# Stk38l – Serine/threonine-protein kinase 38-like in Mus musculus

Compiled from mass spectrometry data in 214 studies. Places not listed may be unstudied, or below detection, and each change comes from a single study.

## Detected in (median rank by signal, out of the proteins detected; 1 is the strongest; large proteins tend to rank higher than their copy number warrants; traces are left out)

* MH22a cells — no. 1600 of 6300 (1 study)
* NIH-3T3 cells — no. 1500 of 5300 (2 studies, 280 to 2700)
* frontal cortex — no. 1500 of 5400 (2 studies, 640 to 2400)
* midbrain — no. 1500 of 5100 (1 study)
* Y1 cells — no. 1200 of 3400 (1 study)
* Paneth cells (Mus musculus with Salmonella enterica) — no. 1700 of 4600 (1 study)
* cardiac outflow tract — no. 2000 of 6200 (1 study)
* Paneth cells — no. 1700 of 4600 (1 study)
* thalamus — no. 2400 of 8800 (1 study)
* late 1-cell embryo — no. 1900 of 5200 (2 studies, 1800 to 2000)
* late 2-cell embryo — no. 1900 of 5200 (2 studies, 1700 to 2200)
* MII oocytes — no. 2000 of 5200 (2 studies, 1900 to 2200)
* heart left ventricle — no. 2000 of 5100 (2 studies, 1500 to 2400)
* spinal cord — no. 2200 of 5400 (2 studies, 1800 to 2500)
* colon epithelial cells — no. 2500 of 7300 (2 studies, 1900 to 3200)
* peripheral nerve — no. 1600 of 2900 (1 study)
* nucleus accumbens — no. 2200 of 5400 (1 study)
* aorta — no. 2100 of 4600 (2 studies, 1600 to 2600)
* soleus muscle — no. 2200 of 5000 (3 studies, 1300 to 3400)
* gastruloids — no. 2300 of 5500 (1 study)
* corpus callosum — no. 2200 of 5100 (2 studies, 1600 to 2900)
* quadriceps muscle — no. 2200 of 4700 (2 studies, 800 to 3600)
* nucleus pulposus — no. 2100 of 4300 (1 study)
* podocytes — no. 2800 of 7400 (1 study)
* spermatocytes — no. 2700 of 7000 (1 study)
* thoracic aorta — no. 3000 of 7900 (1 study)
* adipose tissue — no. 2700 of 6500 (1 study)
* heart — no. 2200 of 4200 (7 studies, 1800 to 4000)
* Hepa 1-6 cells — no. 3000 of 7800 (1 study)
* E0771 cells — no. 2700 of 6000 (1 study)
* brain — no. 2700 of 6000 (25 studies, middle half 2400 to 3300)
* striatum — no. 2800 of 6100 (6 studies, 1600 to 3700)
* sciatic nerve — no. 3000 of 7000 (3 studies, 2600 to 3700)
* prefrontal cortex — no. 2700 of 5600 (4 studies, 2500 to 3800)
* glomeruli — no. 3600 of 9700 (1 study)
* cerebral cortex — no. 3000 of 6800 (5 studies, 1800 to 3400)
* retina — no. 2900 of 6100 (5 studies, 2000 to 4900)
* pancreas — no. 3200 of 7400 (2 studies, 3100 to 3400)
* hypothalamus — no. 3000 of 6300 (5 studies, 1200 to 4300)
* large intestine — no. 3300 of 7300 (1 study)
* Th2 cells — no. 3200 of 7100 (1 study)
* gastrocnemius muscle — no. 2500 of 4300 (2 studies, 1900 to 3200)
* lung fibroblasts — no. 3300 of 7100 (1 study)
* dorsal root ganglion — no. 3700 of 8800 (2 studies, 3400 to 4000)
* right atrium — no. 2900 of 5500 (2 studies, 2500 to 3300)
* posterior presomitic mesoderm — no. 3400 of 7400 (1 study)
* left atrium — no. 2900 of 5300 (2 studies, 2500 to 3200)
* neural retina — no. 3100 of 6200 (2 studies, 2300 to 4000)
* spermatogonia — no. 3100 of 5900 (2 studies, 2900 to 3200)
* intestinal crypts — no. 2600 of 4100 (1 study)
* colon — no. 3600 of 8200 (4 studies, 580 to 5100)
* forebrain — no. 3500 of 7600 (1 study)
* activated splenocytes — no. 2900 of 5000 (1 study)
* reprogrammed hepatocytes — no. 2500 of 3800 (1 study)
* right ventricle — no. 2900 of 4900 (2 studies, 2700 to 3000)
* testis — no. 3500 of 7200 (3 studies, 3000 to 5800)
* sublingual gland — no. 2600 of 3900 (1 study)
* submandibular gland — no. 2600 of 3900 (1 study)
* embryo — no. 3100 of 5400 (2 studies, 2700 to 3400)
* paw skin — no. 3500 of 6900 (2 studies, 3400 to 3700)
* anterior presomitic mesoderm — no. 3700 of 7500 (1 study)
* Ba/F3 cells — no. 3000 of 4900 (1 study)
* pancreatic islets — no. 3900 of 8400 (3 studies, 3700 to 5500)
* cerebellum — no. 3500 of 6600 (5 studies, 1800 to 4500)
* hepatocytes — no. 3800 of 7700 (2 studies, 2300 to 5300)
* hepatoma cells — no. 4000 of 8600 (1 study)
* CD8+ T cells — no. 3800 of 7700 (3 studies, 3300 to 4900)
* embryonic stem cells — no. 3700 of 7200 (3 studies, 3700 to 4600)
* left ventricle — no. 3100 of 4900 (3 studies, 2500 to 3600)
* hippocampus — no. 3200 of 5200 (17 studies, middle half 2500 to 3900)
* somites — no. 3800 of 7500 (1 study)
* brown adipose tissue — no. 3400 of 6100 (3 studies, 2400 to 4200)
* N9 microglia — no. 3500 of 6300 (1 study)
* cortex — no. 3600 of 6700 (1 study)
* small cell lung cancer cells — no. 3400 of 5700 (1 study)
* primary neurons — no. 4400 of 9200 (1 study)
* subcutaneous adipose tissue — no. 4200 of 8700 (1 study)
* bone marrow-derived macrophages — no. 3900 of 7000 (2 studies, 3200 to 4500)
* diaphragm — no. 3700 of 6100 (1 study)
* liver — no. 4000 of 7000 (15 studies, middle half 3400 to 4700)
* distal colon — no. 3700 of 6000 (1 study)
* gonadal adipose tissue — no. 3800 of 6400 (1 study)
* pancreatic cancer organoids — no. 3400 of 5100 (1 study)
* visceral adipose tissue — no. 4500 of 8700 (1 study)
* kidney — no. 4000 of 7000 (4 studies, 2600 to 4400)
* head — no. 3700 of 5800 (1 study)
* RAW264.7 cells — no. 3700 of 5700 (2 studies, 3100 to 4300)
* cortical astrocytes — no. 4000 of 6500 (1 study)
* cultured microglia — no. 4100 of 7000 (1 study)
* embryonic fibroblasts — no. 4400 of 8000 (6 studies, 3300 to 5700)
* B16-F10 cells — no. 4300 of 7400 (1 study)
* cancer-associated fibroblasts — no. 3700 of 5500 (1 study)
* hematopoietic progenitor cells — no. 4100 of 6600 (1 study)
* proximal colon — no. 3900 of 5900 (1 study)
* lung — no. 4400 of 7400 (8 studies, middle half 3200 to 5500)
* ML-1 cells — no. 4300 of 7000 (1 study)
* subcutaneous white adipose tissue — no. 4000 of 6100 (1 study)
* microglia — no. 4200 of 6700 (2 studies, 3500 to 4800)
* cytotoxic T cells — no. 4200 of 6800 (2 studies, 4200 to 4300)
* intestinal epithelial cells — no. 4400 of 7300 (1 study)
* T cells — no. 4500 of 7400 (1 study)
* mini-oocytes — no. 4100 of 6000 (1 study)
* spleen — no. 5000 of 8600 (3 studies, 4500 to 5700)
* round spermatids — no. 4600 of 7000 (1 study)
* kidney tubules — no. 4500 of 6600 (1 study)
* IMG microglial cells — no. 5100 of 8100 (1 study)
* spinal cord macrophages — no. 5200 of 8400 (1 study)
* CD4+ T cells — no. 5100 of 7500 (2 studies, 4900 to 5400)
* stomach — no. 5200 of 7700 (3 studies, 3600 to 5900)
* kidney glomerulus — no. 6000 of 8800 (1 study)

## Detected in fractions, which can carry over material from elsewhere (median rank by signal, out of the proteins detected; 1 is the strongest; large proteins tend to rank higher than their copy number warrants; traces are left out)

* liver, extracellular matrix — no. 68 of 2800 (1 study)

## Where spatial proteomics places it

* cytoplasm — liver

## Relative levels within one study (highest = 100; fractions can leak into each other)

* brain 100, large intestine 82, lung 71, stomach 68, down to heart 41

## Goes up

* TLR9 ligand added vs none, in wild-type B cells stimulated with anti-IgM and anti-CD40 — splenic CD23+ B cells from mice, purified and stimulated in vitro — 1.3× (n=4)
* 4 weeks vs 1 week of age — brain of C57BL/6J mice — 3.5× (n=9)
* CD3/CD28 stimulation for 48 h vs not stimulated, Foxk1 knockout — CD8+ T cells from wild-type mice — 3.3× (n=4)
* day 3 vs day 0 of reprogramming, CYLD-deficient — mouse embryonic fibroblasts and early iPSC colonies during reprogramming with Yamanaka factors — 1.7× (n=3)
* 72 h vs 0 h — mouse embryonic stem cell-derived gastruloids — quantified only in 72 h (n=3)
* LPS (24 h) vs untreated, in MARCKS knockout cells — immortalized mouse macrophages with CRISPR MARCKS knockout — 2.6× (n=3)
* ethanol vs untreated, in wild-type cells — mouse kidney medullary (KM) cells — quantified only in WT EtOH (n=3)
* NPLC0393 vs no NPLC0393, both with CCl4 — liver of male C57BL/6 mice — 1.8× (n=3)
* hepatocyte-specific Atg7 knockout vs control — cytoplasmic fraction of livers from 3-month-old C57BL/6 mice — 2.4×
* 450 mOsm/l medium vs 350 mOsm/l control, both at 37 °C — quiescent primary lung fibroblasts from mice, grown to confluence in culture — 1.4× (n=2)
* Neisseria OMVs (50 µg/mL, 24 h) vs PBS — mouse macrophages in culture — 2.4× (n=3)
* round spermatids vs late diplotene spermatocytes — sorted male germ cells from mouse testis — 1.7× (n=3)

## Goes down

* activated vs naive — primary B cells from mouse lymph nodes — 1.5× (n=3)
* wild-type C. rodentium-attached cells (6 dpi) vs uninfected — EpCAM+ colonic epithelial cells sorted from distal colon of C57BL/6 mice — 1.9× (n=3)
* CRM12 C. rodentium-attached cells (6 dpi) vs uninfected — EpCAM+ colonic epithelial cells sorted from distal colon of C57BL/6 mice — 1.9× (n=3)
* CYLD-deficient vs wild-type, day 4 of reprogramming — mouse embryonic fibroblasts and early iPSC colonies during reprogramming with Yamanaka factors — 1.9× (n=3)
* 96 h vs 0 h — mouse embryonic stem cell-derived gastruloids — 1.8× (n=3)
* differentiated enterocyte-like state (Wnt inhibition with IWP-2) vs crypt-like state (Wnt stimulation with CHIR99021) — mini-gut organoids grown from mouse Lgr5+ intestinal stem cells in Matrigel — 1.7× (n=3)
* differentiated (Wnt inhibition, IWP-2) vs crypt-like (Wnt stimulation, CHIR99021) — mini-gut organoids grown in Matrigel from mouse Lgr5+ intestinal stem cells — 1.7× (n=3)
* CCl4 vs olive oil control — liver of male C57BL/6 mice — 1.3× (n=3)
* liver-specific Lonp1 knockout vs wild type — liver of mice — 1.9× (n=3)
* postnatal day 5 vs day 2 — oocytes isolated from mouse ovaries — 2.1× (n=6)
* Mov10l1 conditional knockout vs littermate control — testes of adult mice — 1.7× (n=5)

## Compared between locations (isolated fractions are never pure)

* dorsal spinal cord vs dorsal root ganglia — Mus musculus — 1.5× higher (n=6)
* kidney vs brain — Mus musculus — 1.4× lower (n=2)

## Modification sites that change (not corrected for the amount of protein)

* T450 phosphorylation (Q7TSE6): high KCl (56 mM, 5 min) vs low KCl (5.6 mM, 5 min) — cultured hippocampal neurons from mouse embryos (DIV21) — 1.6× lower (n=4)